Gasterosteus aculeatus Fibrinopeptide A (G3Q4A9)

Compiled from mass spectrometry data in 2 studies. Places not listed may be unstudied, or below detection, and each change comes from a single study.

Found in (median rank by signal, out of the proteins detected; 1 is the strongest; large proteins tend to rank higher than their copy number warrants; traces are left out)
gill | rank 92 of 1200 (1 study)
body cavity fluid (Gasterosteus aculeatus with Schistocephalus solidus) | rank 68 of 180 (1 study)
body cavity fluid | rank 82 of 150 (1 study)